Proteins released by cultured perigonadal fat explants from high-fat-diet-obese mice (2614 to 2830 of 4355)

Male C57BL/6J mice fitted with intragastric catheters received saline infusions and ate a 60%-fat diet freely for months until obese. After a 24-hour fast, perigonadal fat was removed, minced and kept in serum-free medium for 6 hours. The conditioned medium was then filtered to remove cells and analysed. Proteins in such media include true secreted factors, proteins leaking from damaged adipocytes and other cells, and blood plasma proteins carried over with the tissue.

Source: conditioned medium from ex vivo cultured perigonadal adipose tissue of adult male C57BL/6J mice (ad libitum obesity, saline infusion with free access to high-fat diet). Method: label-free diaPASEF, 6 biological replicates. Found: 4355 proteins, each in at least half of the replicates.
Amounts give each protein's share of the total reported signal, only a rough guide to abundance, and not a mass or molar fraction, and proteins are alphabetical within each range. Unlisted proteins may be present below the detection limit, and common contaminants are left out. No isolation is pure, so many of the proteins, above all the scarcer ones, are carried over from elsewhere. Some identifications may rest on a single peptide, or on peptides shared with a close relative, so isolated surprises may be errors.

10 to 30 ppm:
Abcf1: usual location: cytoplasm and nucleus; Abhd10: usual location: mitochondrion; Abhd4; Ablim3: usual location: cytoplasm; Acads: usual location: mitochondrion; Acbd5: usual location: peroxisome; Acot13: usual location: cytoplasm and cytosol; Acp5: usual location: lysosome; Acrbp: usual location: cytoplasmic vesicle and secretory vesicle; Ada: usual location: cell membrane and cell junction; Adap2: usual location: cytoplasm and cell membrane; Adgrg1: usual location: cell membrane and secreted; Ahcyl1: usual location: endoplasmic reticulum and cytoplasm; Alcam: usual location: cell membrane and cell projection; Alkbh3: usual location: nucleus and cytoplasm; Ankrd13a: usual location: cell membrane and late endosome; Aox2: usual location: cytoplasm; Apmap: usual location: membrane; Arfip2: usual location: Golgi; Armh3: usual location: Golgi and cytoplasm; Atp5pf: usual location: mitochondrion; Axl: usual location: cell membrane; Bccip: usual location: nucleus and cytoplasm; Bckdk: usual location: mitochondrion; Btf3: usual location: cytoplasm and nucleus; Cadm3: usual location: cell membrane and cell junction.
Canx: usual location: endoplasmic reticulum and mitochondrion; Cask: usual location: nucleus and cytoplasm; Caskin2: usual location: cytoplasm; Casp7: usual location: cytoplasm and cytosol; Ccdc25: usual location: cell membrane and endomembrane system; Ccdc43; Ccdc6: usual location: cytoplasm and cytoskeleton; Ccn3: usual location: secreted and cytoplasm; Cd200: usual location: cell membrane; Cd59a: usual location: cell membrane and secreted; Cdc34: usual location: cytoplasm and nucleus; Cdh13: usual location: cell membrane and cytoplasm; Chordc1; Ciao1: usual location: cytoplasm; Clic5: usual location: Golgi and cytoplasm; Cmc2: usual location: mitochondrion; Cmc4: usual location: mitochondrion; Cnn2; Cnpy4: usual location: secreted; Cnst: usual location: cell membrane and Golgi; COA4: usual location: mitochondrion; Col5a1: usual location: secreted and extracellular space; Commd4: usual location: cytoplasm and nucleus; Cox5b: usual location: mitochondrion; Creld2: usual location: endoplasmic reticulum; Crym: usual location: cytoplasm.
Ctbp1: usual location: cytoplasm and nucleus; Ctsa: usual location: lysosome; Cul4b: usual location: cytoplasm and nucleus; Dhrs7: usual location: endoplasmic reticulum; Dhx15: usual location: nucleus and nucleolus; Dohh; Dtx3l: usual location: cytoplasm and nucleus; Dusp23: usual location: cytoplasm and cytosol; Dynlt3: usual location: nucleus and cytoplasm; Efna5: usual location: cell membrane and membrane; Ehd4: usual location: early endosome membrane and recycling endosome membrane; Eif1: usual location: cytoplasm; Eif2b4: usual location: cytoplasm and cytosol; Eif4ebp2: usual location: cytoplasm and nucleus; Elp2: usual location: cytoplasm and nucleus; Endog: usual location: mitochondrion; Eno3: usual location: cytoplasm; Ensa: usual location: cytoplasm; Entpd2: usual location: cell membrane; Exosc6: usual location: cytoplasm and nucleus; Fadd: usual location: cytoplasm; Fam107b; Fam114a2; Fam98b: usual location: nucleus and cytoplasm; Fgfr1: usual location: cell membrane and nucleus; Fry: usual location: cytoplasm and cytoskeleton.
Fundc2: usual location: mitochondrion and nucleus; Galk1; Git1: usual location: cytoplasm and presynapse; Gmds; Gmps: usual location: cytoplasm and cytosol; Gnb4; Gng11: usual location: cell membrane; Gnpnat1: usual location: Golgi and endosome membrane; Gns: usual location: lysosome; Golph3l: usual location: Golgi; Gosr1: usual location: Golgi; Gosr2: usual location: Golgi and endoplasmic reticulum; Gpsm3: usual location: cytoplasm; Gpx7: usual location: secreted; Gtf2a2: usual location: nucleus; Heg1: usual location: cell membrane and cell junction; Herc4: usual location: cytoplasm and cytosol; Hfe: usual location: cell membrane; Hmgb3: usual location: nucleus and chromosome; Hmgcs1: usual location: cytoplasm; Htatip2: usual location: cytoplasm; Idh3g: usual location: mitochondrion; Ift22: usual location: cell projection and cilium; Igh-VJ558; Igkv2-112; Iglc3.
Il16: usual location: secreted and cytoplasm; Impa2: usual location: cytoplasm; Inpp5k: usual location: endoplasmic reticulum and cytoplasm; Irgq: usual location: lysosome and cytoplasmic vesicle; Jag1: usual location: membrane and cell membrane; Kmt2d: usual location: nucleus; Lgalsl; Lrrfip1: usual location: nucleus and cytoplasm; Lsp1: usual location: cell membrane; Ly6a: usual location: cell membrane; M6pr: usual location: lysosome; Map6: usual location: cytoplasm and cytoskeleton; Mapre3: usual location: cytoplasm and cytoskeleton; Mark2: usual location: cell membrane and lateral cell membrane; Mblac1: usual location: cytoplasm and cytosol; Mif4gd: usual location: cytoplasm and nucleus; Mlycd: usual location: cytoplasm and mitochondrion; Mmab: usual location: mitochondrion; Mmp14: usual location: cell membrane and melanosome; Mmp3: usual location: secreted and extracellular space; Mup17: usual location: secreted; Mvk: usual location: cytoplasm and peroxisome; Myh14; Myo6: usual location: Golgi and nucleus; Naa25: usual location: cytoplasm; Ndufb10: usual location: mitochondrion.
Neo1: usual location: cell membrane; Nop56: usual location: nucleus and nucleolus; Nrbf2: usual location: nucleus and cytoplasm; Nudt18; Nup93: usual location: nucleus and nuclear pore complex; Osgep: usual location: cytoplasm and nucleus; Otud6b; P01667 (Ig kappa chain V-III region PC 6308); P84750 (Ig kappa chain V region Mem5): usual location: secreted; Pam: usual location: cytoplasmic vesicle and secretory vesicle membrane; Papss1; Paxx: usual location: nucleus and chromosome; Pde2a: usual location: cytoplasm and mitochondrion; Pdhb: usual location: mitochondrion; Pdzk1: usual location: membrane and cell membrane; Pex7: usual location: cytoplasm and cytosol; Pglyrp1: usual location: cytoplasm and secreted; Pithd1: usual location: cytoplasm; Pla1a: usual location: secreted; Plbd2: usual location: lysosome; Pld3: usual location: endoplasmic reticulum and lysosome; Poldip2: usual location: mitochondrion and nucleus; Polr2i: usual location: nucleus and nucleolus; Ppfibp1: usual location: cytoplasm and cell cortex; Ppil3; Ppp2cb: usual location: cytoplasm and nucleus.
Prmt5: usual location: cytoplasm and nucleus; Prps2; Psmf1: usual location: cytoplasm and endoplasmic reticulum; Ptp4a1: usual location: cell membrane and early endosome; Rab10: usual location: cytoplasmic vesicle membrane and Golgi; Rab35: usual location: cell membrane and membrane; Rabgef1: usual location: cytoplasm and early endosome; Rabl6: usual location: nucleus and cytoplasm; Rbmx: usual location: nucleus; Reg3b: usual location: secreted; Rnf126: usual location: cytoplasm and nucleus; Rnmt: usual location: nucleus; S100a8: usual location: secreted and cytoplasm; Sash1: usual location: cytoplasm; Sat2: usual location: cytoplasm; Scamp1: usual location: Golgi and recycling endosome membrane; Scfd2; Scrn2; Sdc1: usual location: membrane and secreted; Sdf2l1: usual location: endoplasmic reticulum; Serpina3g: usual location: cytoplasm and nucleus; Sfxn3: usual location: mitochondrion; Sh3gl1: usual location: cytoplasm and early endosome membrane; Shmt1: usual location: cytoplasm; Slc16a10: usual location: cell membrane and basolateral cell membrane; Slc4a1: usual location: cell membrane and basolateral cell membrane.
Snrpa1: usual location: nucleus; Spag9: usual location: cytoplasm and perinuclear region; Ssbp1: usual location: mitochondrion; Stard10: usual location: cell projection and cilium; Stk39: usual location: cytoplasm and nucleus; Stx8: usual location: membrane; Stxbp1: usual location: cytoplasm and cytosol; Sult1a1: usual location: cytoplasm; Sypl1: usual location: cytoplasmic vesicle membrane and melanosome; Tbc1d17: usual location: cytoplasmic vesicle and autophagosome; Tbc1d22a; Tenm4: usual location: cell membrane and cell projection; Thumpd1; Timm44: usual location: mitochondrion; Tnfrsf12a: usual location: membrane; Tnfrsf1b: usual location: membrane; Tpk1; Trappc1: usual location: Golgi and endoplasmic reticulum; Trappc2: usual location: cytoplasm and perinuclear region; Trappc2l: usual location: cytoplasm and perinuclear region; Tuba4a: usual location: cytoplasm and cytoskeleton; Uap1: usual location: cytoplasm and cytosol; Ubac1: usual location: cytoplasm; Ube2a: usual location: late endosome and lysosome; Ube2g2: usual location: endoplasmic reticulum and lipid droplet; Ubr4: usual location: cytoplasm and cytoskeleton.
Ubxn7: usual location: nucleus; Ufsp2: usual location: endoplasmic reticulum and cytoplasm; Usp47: usual location: cytoplasm; Vps26c: usual location: endosome; Washc1: usual location: early endosome membrane and recycling endosome membrane; Washc2: usual location: early endosome membrane and cell membrane; Wdr37: usual location: cytoplasm and nucleus; Wdr44: usual location: cytoplasm and cytosol; Wdr5: usual location: nucleus.